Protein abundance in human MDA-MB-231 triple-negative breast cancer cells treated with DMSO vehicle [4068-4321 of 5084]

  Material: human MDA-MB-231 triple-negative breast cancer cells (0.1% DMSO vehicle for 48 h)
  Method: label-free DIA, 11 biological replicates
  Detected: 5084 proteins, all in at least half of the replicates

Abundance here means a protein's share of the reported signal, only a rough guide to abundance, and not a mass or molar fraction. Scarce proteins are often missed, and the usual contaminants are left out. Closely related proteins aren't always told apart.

  SIAE – Sialate O-acetylesterase: 16 ppm
  JAK1 – Tyrosine-protein kinase JAK1: 16 ppm
  OGFOD1 – Prolyl 3-hydroxylase OGFOD1: 16 ppm
  DIDO1 – Death-inducer obliterator 1: 16 ppm
  HACL1 – 2-hydroxyacyl-CoA lyase 1: 16 ppm
  BAD – Bcl2-associated agonist of cell death: 16 ppm
  TGOLN2 – Trans-Golgi network integral membrane protein 2: 16 ppm
  STX8 – Syntaxin-8: 16 ppm
  PEA15 – Astrocytic phosphoprotein PEA-15: 16 ppm
  RREB1 – Ras-responsive element-binding protein 1: 16 ppm
  ANXA3 – Annexin A3: 16 ppm
  GNL3L – Guanine nucleotide-binding protein-like 3-like protein: 16 ppm
  ZBTB21 – Zinc finger and BTB domain-containing protein 21: 16 ppm
  WDR41 – WD repeat-containing protein 41: 16 ppm
  HMGN5 – High mobility group nucleosome-binding domain-containing protein 5: 16 ppm
  SPNS1 – Protein spinster homolog 1: 16 ppm
  RPP30 – Ribonuclease P protein subunit p30: 16 ppm
  KIF3A – Kinesin-like protein KIF3A: 16 ppm
  FAM20B – Glycosaminoglycan xylosylkinase: 16 ppm
  MRPS26 – Small ribosomal subunit protein mS26: 16 ppm
  KIF14 – Kinesin-like protein KIF14: 16 ppm
  TCF25 – Ribosome quality control complex subunit TCF25: 16 ppm
  TMEM161A – Transmembrane protein 161A: 16 ppm
  GPAT4 – Glycerol-3-phosphate acyltransferase 4: 16 ppm
  KIAA1217 – Sickle tail protein homolog: 16 ppm
  RFX1 – MHC class II regulatory factor RFX1: 16 ppm
  ZNRD2 – Protein ZNRD2: 16 ppm
  RPTOR – Regulatory-associated protein of mTOR: 16 ppm
  TOMM22 – Mitochondrial import receptor subunit TOM22 homolog: 16 ppm
  PSMB10 – Proteasome subunit beta type-10: 16 ppm
  FAM120B – Constitutive coactivator of peroxisome proliferator-activated receptor gamma: 16 ppm
  TRAPPC11 – Trafficking protein particle complex subunit 11: 16 ppm
  DDX51 – ATP-dependent RNA helicase DDX51: 16 ppm
  NBAS – NBAS subunit of NRZ tethering complex: 16 ppm
  C17orf75 – Protein Njmu-R1: 16 ppm
  SF3B5 – Splicing factor 3B subunit 5: 16 ppm
  WIPF1 – WAS/WASL-interacting protein family member 1: 16 ppm
  FKBP15 – FK506-binding protein 15: 16 ppm
  MAFF – Transcription factor MafF: 16 ppm
  COG5 – Conserved oligomeric Golgi complex subunit 5: 16 ppm
  TRIM27 – Zinc finger protein RFP: 16 ppm
  ZBTB8OS – Protein archease: 16 ppm
  IMUP – Immortalization up-regulated protein: 16 ppm
  NT5C3A – Cytosolic 5'-nucleotidase 3A: 16 ppm
  ZSWIM8 – Zinc finger SWIM domain-containing protein 8: 16 ppm
  FAM136A – Protein FAM136A: 15 ppm
  ACSF3 – Malonate--CoA ligase ACSF3, mitochondrial: 15 ppm
  NOTCH2 – Neurogenic locus notch homolog protein 2: 15 ppm
  WDR44 – WD repeat-containing protein 44: 15 ppm
  B3GLCT – Beta-1,3-glucosyltransferase: 15 ppm
  STAG1 – Cohesin subunit SA-1: 15 ppm
  ALG9 – Alpha-1,2-mannosyltransferase ALG9: 15 ppm
  MANBA – Beta-mannosidase: 15 ppm
  SMAD3 – Mothers against decapentaplegic homolog 3: 15 ppm
  PFDN5 – Prefoldin subunit 5: 15 ppm
  PTEN – Phosphatidylinositol 3,4,5-trisphosphate 3-phosphatase and dual-specificity protein phosphatase PTEN: 15 ppm
  CCDC93 – Coiled-coil domain-containing protein 93: 15 ppm
  F2R – Proteinase-activated receptor 1: 15 ppm
  MORC3 – MORC family CW-type zinc finger protein 3: 15 ppm
  ZNF830 – Zinc finger protein 830: 15 ppm
  RAB11FIP5 – Rab11 family-interacting protein 5: 15 ppm
  CC2D1B – Coiled-coil and C2 domain-containing protein 1B: 15 ppm
  VTI1A – Vesicle transport through interaction with t-SNAREs homolog 1A: 15 ppm
  POLE3 – DNA polymerase epsilon subunit 3: 15 ppm
  TRAPPC12 – Trafficking protein particle complex subunit 12: 15 ppm
  WFS1 – Wolframin: 15 ppm
  NVL – Nuclear valosin-containing protein-like: 15 ppm
  GRIPAP1 – GRIP1-associated protein 1: 15 ppm
  KDELR1 – ER lumen protein-retaining receptor 1: 15 ppm
  MOCS2 – Molybdopterin synthase catalytic subunit: 15 ppm
  B4GALT7 – Beta-1,4-galactosyltransferase 7: 15 ppm
  WDR11 – WD repeat-containing protein 11: 15 ppm
  TMEM9 – Proton-transporting V-type ATPase complex assembly regulator TMEM9: 15 ppm
  AMIGO2 – Amphoterin-induced protein 2: 15 ppm
  MBLAC2 – Acyl-coenzyme A thioesterase MBLAC2: 15 ppm
  ANLN – Anillin: 15 ppm
  IGFBP7 – Insulin-like growth factor-binding protein 7: 15 ppm
  B4GAT1 – Beta-1,4-glucuronyltransferase 1: 15 ppm
  MED4 – Mediator of RNA polymerase II transcription subunit 4: 15 ppm
  HEATR6 – HEAT repeat-containing protein 6: 15 ppm
  MRM3 – rRNA methyltransferase 3, mitochondrial: 15 ppm
  KATNB1 – Katanin p80 WD40 repeat-containing subunit B1: 15 ppm
  CTDSPL2 – CTD small phosphatase-like protein 2: 15 ppm
  SNX8 – Sorting nexin-8: 15 ppm
  MAPRE3 – Microtubule-associated protein RP/EB family member 3: 15 ppm
  RIOK1 – Serine/threonine-protein kinase RIO1: 15 ppm
  HELLS – Lymphoid-specific helicase: 15 ppm
  LARP4 – La-related protein 4: 15 ppm
  HIRIP3 – HIRA-interacting protein 3: 15 ppm
  DUS2 – tRNA-dihydrouridine(20) synthase [NAD(P)+]-like: 15 ppm
  CREG1 – Protein CREG1: 15 ppm
  MTRR – Methionine synthase reductase: 15 ppm
  BPHL – Serine hydrolase BPHL: 15 ppm
  DCTN6 – Dynactin subunit 6: 15 ppm
  COX15 – Heme A synthase COX15: 15 ppm
  OGFOD3 – 2-oxoglutarate and iron-dependent oxygenase domain-containing protein 3: 15 ppm
  NAA30 – N-alpha-acetyltransferase 30: 15 ppm
  PDP1 – [Pyruvate dehydrogenase [acetyl-transferring]]-phosphatase 1, mitochondrial: 15 ppm
  USP19 – Ubiquitin carboxyl-terminal hydrolase 19: 15 ppm
  SLC31A1 – High affinity copper uptake protein 1: 15 ppm
  VANGL1 – Vang-like protein 1: 15 ppm
  PACSIN3 – Protein kinase C and casein kinase substrate in neurons protein 3: 15 ppm
  DHRS1 – Dehydrogenase/reductase SDR family member 1: 15 ppm
  MAN1B1 – Endoplasmic reticulum mannosyl-oligosaccharide 1,2-alpha-mannosidase: 15 ppm
  NFIX – Nuclear factor 1 X-type: 15 ppm
  ARL2BP – ADP-ribosylation factor-like protein 2-binding protein: 14 ppm
  DPH1 – 2-(3-amino-3-carboxypropyl)histidine synthase subunit 1: 14 ppm
  ATL2 – Atlastin-2: 14 ppm
  MRPL28 – Large ribosomal subunit protein bL28m: 14 ppm
  RILPL1 – RILP-like protein 1: 14 ppm
  ORC4 – Origin recognition complex subunit 4: 14 ppm
  MYH3 – Myosin-3: 14 ppm
  TACC3 – Transforming acidic coiled-coil-containing protein 3: 14 ppm
  STRIP1 – Striatin-interacting protein 1: 14 ppm
  MRM1 – rRNA methyltransferase 1, mitochondrial: 14 ppm
  CPNE7 – Copine-7: 14 ppm
  LTV1 – Protein LTV1 homolog: 14 ppm
  HIP1R – Huntingtin-interacting protein 1-related protein: 14 ppm
  S100A2 – Protein S100-A2: 14 ppm
  SAP30BP – SAP30-binding protein: 14 ppm
  CHMP7 – Charged multivesicular body protein 7: 14 ppm
  WDR13 – WD repeat-containing protein 13: 14 ppm
  RELB – Transcription factor RelB: 14 ppm
  STK11IP – Serine/threonine-protein kinase 11-interacting protein: 14 ppm
  SCFD2 – Sec1 family domain-containing protein 2: 14 ppm
  QRSL1 – Glutamyl-tRNA(Gln) amidotransferase subunit A, mitochondrial: 14 ppm
  MED14 – Mediator of RNA polymerase II transcription subunit 14: 14 ppm
  SPANXB1 – Sperm protein associated with the nucleus on the X chromosome B1: 14 ppm
  PCM1 – Pericentriolar material 1 protein: 14 ppm
  UAP1L1 – UDP-N-acetylhexosamine pyrophosphorylase-like protein 1: 14 ppm
  LGMN – Legumain: 14 ppm
  SACS – Sacsin: 14 ppm
  AVL9 – Late secretory pathway protein AVL9 homolog: 14 ppm
  TELO2 – Telomere length regulation protein TEL2 homolog: 14 ppm
  AKT2 – RAC-beta serine/threonine-protein kinase: 14 ppm
  TMEM87A – Transmembrane protein 87A: 14 ppm
  EEF2K – Eukaryotic elongation factor 2 kinase: 14 ppm
  PLGRKT – Plasminogen receptor (KT): 14 ppm
  KCTD1 – BTB/POZ domain-containing protein KCTD1: 14 ppm
  GNE – Bifunctional UDP-N-acetylglucosamine 2-epimerase/N-acetylmannosamine kinase: 14 ppm
  ARAP3 – Arf-GAP with Rho-GAP domain, ANK repeat and PH domain-containing protein 3: 14 ppm
  THADA – tRNA (32-2'-O)-methyltransferase regulator THADA: 14 ppm
  MICOS13 – MICOS complex subunit MIC13: 14 ppm
  FUCA2 – Plasma alpha-L-fucosidase: 14 ppm
  TGFBR2 – TGF-beta receptor type-2: 14 ppm
  ZNF593 – Zinc finger protein 593: 14 ppm
  ISCA1 – Iron-sulfur cluster assembly 1 homolog, mitochondrial: 14 ppm
  EIF4ENIF1 – Eukaryotic translation initiation factor 4E transporter: 14 ppm
  NFXL1 – NF-X1-type zinc finger protein NFXL1: 14 ppm
  ELMO2 – Engulfment and cell motility protein 2: 14 ppm
  CCNK – Cyclin-K: 14 ppm
  PNKP – Bifunctional polynucleotide phosphatase/kinase: 14 ppm
  SCAF4 – SR-related and CTD-associated factor 4: 14 ppm
  DPH5 – Diphthine methyl ester synthase: 14 ppm
  NEXN – Nexilin: 14 ppm
  PCDH7 – Protocadherin-7: 14 ppm
  CIT – Citron Rho-interacting kinase: 14 ppm
  WASL – Actin nucleation-promoting factor WASL: 14 ppm
  C5orf22 – UPF0489 protein C5orf22: 14 ppm
  TACC2 – Transforming acidic coiled-coil-containing protein 2: 14 ppm
  TRIM33 – E3 ubiquitin-protein ligase TRIM33: 14 ppm
  VAV2 – Guanine nucleotide exchange factor VAV2: 14 ppm
  WDR74 – WD repeat-containing protein 74: 14 ppm
  ZC3H7A – Zinc finger CCCH domain-containing protein 7A: 14 ppm
  RSL24D1 – Probable ribosome biogenesis protein RLP24: 14 ppm
  SCO2 – Protein SCO2 homolog, mitochondrial: 14 ppm
  SDC4 – Syndecan-4: 14 ppm
  SRBD1 – S1 RNA-binding domain-containing protein 1: 14 ppm
  PRC1 – Protein regulator of cytokinesis 1: 14 ppm
  SRRM1 – Serine/arginine repetitive matrix protein 1: 14 ppm
  OLFML2A – Olfactomedin-like protein 2A: 14 ppm
  FMR1 – Fragile X messenger ribonucleoprotein 1: 14 ppm
  GTF2H3 – General transcription factor IIH subunit 3: 14 ppm
  CCDC59 – Thyroid transcription factor 1-associated protein 26: 14 ppm
  SAP130 – Histone deacetylase complex subunit SAP130: 14 ppm
  VCAN – Versican core protein: 14 ppm
  ACADS – Short-chain specific acyl-CoA dehydrogenase, mitochondrial: 14 ppm
  NCAM1 – Neural cell adhesion molecule 1: 14 ppm
  SQLE – Squalene monooxygenase: 14 ppm
  CNOT11 – CCR4-NOT transcription complex subunit 11: 14 ppm
  STX6 – Syntaxin-6: 14 ppm
  SUOX – Sulfite oxidase, mitochondrial: 14 ppm
  SAMD1 – Sterile alpha motif domain-containing protein 1: 14 ppm
  UGGT2 – UDP-glucose:glycoprotein glucosyltransferase 2: 14 ppm
  HMG20B – SWI/SNF-related matrix-associated actin-dependent regulator of chromatin subfamily E member 1-related: 13 ppm
  TGFB1I1 – Transforming growth factor beta-1-induced transcript 1 protein: 13 ppm
  F3 – Tissue factor: 13 ppm
  FBXL20 – F-box/LRR-repeat protein 20: 13 ppm
  PIP4K2B – Phosphatidylinositol 5-phosphate 4-kinase type-2 beta: 13 ppm
  RRM2B – Ribonucleoside-diphosphate reductase subunit M2 B: 13 ppm
  FAT1 – Protocadherin Fat 1: 13 ppm
  PGS1 – CDP-diacylglycerol--glycerol-3-phosphate 3-phosphatidyltransferase, mitochondrial: 13 ppm
  USP11 – Ubiquitin carboxyl-terminal hydrolase 11: 13 ppm
  SMG8 – Nonsense-mediated mRNA decay factor SMG8: 13 ppm
  ATG5 – Autophagy protein 5: 13 ppm
  PEX1 – Peroxisomal ATPase PEX1: 13 ppm
  URGCP – Up-regulator of cell proliferation: 13 ppm
  ATRX – Transcriptional regulator ATRX: 13 ppm
  SLC9A1 – Sodium/hydrogen exchanger 1: 13 ppm
  KIF21B – Kinesin-like protein KIF21B: 13 ppm
  ANKMY2 – Ankyrin repeat and MYND domain-containing protein 2: 13 ppm
  TP53BP2 – Apoptosis-stimulating of p53 protein 2: 13 ppm
  XPC – DNA repair protein complementing XP-C cells: 13 ppm
  NABP2 – SOSS complex subunit B1: 13 ppm
  CBX4 – E3 SUMO-protein ligase CBX4: 13 ppm
  DHX57 – Putative ATP-dependent RNA helicase DHX57: 13 ppm
  EXT2 – Exostosin-2: 13 ppm
  PREX1 – Phosphatidylinositol 3,4,5-trisphosphate-dependent Rac exchanger 1 protein: 13 ppm
  SLC39A7 – Zinc transporter SLC39A7: 13 ppm
  MIA2 – Melanoma inhibitory activity protein 2: 13 ppm
  MTMR9 – Myotubularin-related protein 9: 13 ppm
  R3HDM1 – R3H domain-containing protein 1: 13 ppm
  BMP2K – BMP-2-inducible protein kinase: 13 ppm
  MAP2K3 – Dual specificity mitogen-activated protein kinase kinase 3: 13 ppm
  CD274 – Programmed cell death 1 ligand 1: 13 ppm
  NSD2 – Histone-lysine N-methyltransferase NSD2: 13 ppm
  MAU2 – MAU2 chromatid cohesion factor homolog: 13 ppm
  PANX1 – Pannexin-1: 13 ppm
  TAF8 – Transcription initiation factor TFIID subunit 8: 13 ppm
  CHAF1A – Chromatin assembly factor 1 subunit A: 13 ppm
  IPO13 – Importin-13: 13 ppm
  SPTBN2 – Spectrin beta chain, non-erythrocytic 2: 13 ppm
  CAMK2B – Calcium/calmodulin-dependent protein kinase type II subunit beta: 13 ppm
  CAPN7 – Calpain-7: 13 ppm
  RPF1 – Ribosome production factor 1: 13 ppm
  NFIC – Nuclear factor 1 C-type: 13 ppm
  STARD13 – StAR-related lipid transfer protein 13: 13 ppm
  MTARC2 – Mitochondrial amidoxime reducing component 2: 13 ppm
  SEC14L2 – SEC14-like protein 2: 13 ppm
  WASHC4 – WASH complex subunit 4: 13 ppm
  VPS37A – Vacuolar protein sorting-associated protein 37A: 13 ppm
  TSR2 – Pre-rRNA-processing protein TSR2 homolog: 13 ppm
  PARVA – Alpha-parvin: 13 ppm
  TRRAP – Transformation/transcription domain-associated protein: 13 ppm
  OSBPL10 – Oxysterol-binding protein-related protein 10: 13 ppm
  NRCAM – Neuronal cell adhesion molecule: 13 ppm
  RNF113A – E3 ubiquitin-protein ligase RNF113A: 13 ppm
  SCLY – Selenocysteine lyase: 13 ppm
  CCDC12 – Coiled-coil domain-containing protein 12: 13 ppm
  MGRN1 – E3 ubiquitin-protein ligase MGRN1: 13 ppm
  SELENOS – Selenoprotein S: 13 ppm
  DTNBP1 – Dysbindin: 13 ppm
  FAM171A1 – Protein FAM171A1: 13 ppm
  PPIL2 – RING-type E3 ubiquitin-protein ligase PPIL2: 13 ppm
  IFNGR1 – Interferon gamma receptor 1: 13 ppm
  DAGLB – Diacylglycerol lipase-beta: 13 ppm
  ACVR1 – Activin receptor type-1: 13 ppm
  ARRB2 – Beta-arrestin-2: 13 ppm
  POLR3B – DNA-directed RNA polymerase III subunit RPC2: 13 ppm
  SGPP1 – Sphingosine-1-phosphate phosphatase 1: 13 ppm
  CIAO2B – Cytosolic iron-sulfur assembly component 2B: 13 ppm
  BRAP – BRCA1-associated protein: 13 ppm
  TMA16 – Translation machinery-associated protein 16: 13 ppm
  AGO1 – Protein argonaute-1: 13 ppm